PYRE-F (Uridine 5'-monophosphate synthase) in Arabidopsis thaliana

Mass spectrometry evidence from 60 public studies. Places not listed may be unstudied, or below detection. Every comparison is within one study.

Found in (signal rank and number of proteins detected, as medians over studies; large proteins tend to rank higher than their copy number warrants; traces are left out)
* cell suspension culture [rank 410 of 4800 (1 study)]
* cultured cells [rank 380 of 3500 (3 studies, 230 to 860)]
* root [rank 620 of 5700 (6 studies, 240 to 1100)]
* rosette [rank 560 of 3100 (4 studies, 260 to 850)]
* leaf epidermis [rank 630 of 3700 (1 study)]
* embryo [rank 460 of 1900 (1 study)]
* seedling [rank 780 of 3800 (19 studies, middle half 650 to 1100)]
* leaf epidermis (Arabidopsis thaliana with Fusarium graminearum) [rank 780 of 3600 (1 study)]
* shoot [rank 870 of 4400 (5 studies, 440 to 1400)]
* mature pollen [rank 970 of 3700 (1 study)]
* whole plant [rank 1200 of 4600 (5 studies, 380 to 3800)]
* seed [rank 670 of 1400 (3 studies, 610 to 920)]
* leaf [rank 980 of 2800 (11 studies, middle half 750 to 1100)]
* dry seed [rank 1200 of 2800 (1 study)]
* seedling (Arabidopsis thaliana with Actinacidiphila bryophytorum) [rank 1100 of 2400 (1 study)]
* seedling (Arabidopsis thaliana with Actinacidiphila cocklensis) [rank 1200 of 2400 (1 study)]

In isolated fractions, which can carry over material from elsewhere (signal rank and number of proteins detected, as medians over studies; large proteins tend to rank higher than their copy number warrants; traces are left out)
* cell suspension culture, soluble fraction [rank 280 of 6000 (1 study)]
* leaf, membranes [rank 240 of 1500 (1 study)]
* cotyledon, soluble fraction [rank 340 of 1800 (1 study)]
* seed, monosomes [rank 710 of 6300 (1 study)]
* seed, polysomes [rank 1000 of 5300 (1 study)]

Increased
* iron deficiency vs control [rosette leaves of hydroponically grown Arabidopsis thaliana Col-0 plants]: 1.5x (n=4)
* simultaneous copper and iron deficiency vs control [rosette leaves of hydroponically grown Arabidopsis thaliana Col-0 plants]: 1.6x (n=4)
* G. diazotrophicus PAL5 volatiles (21 days) vs no volatiles [roots of Arabidopsis thaliana seedlings]: 1.7x (n=3)
* imbibed (48 h) vs freshly harvested seeds, polysomal fraction [seeds of Arabidopsis thaliana accession Col-0]: 9x (n=3)

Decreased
* 48 h vs 26 h after imbibition [seeds of Arabidopsis thaliana Col-0]: 1.5x (n=3)
* 72 h vs 48 h after imbibition [seeds of Arabidopsis thaliana Col-0]: 2.5x (n=3)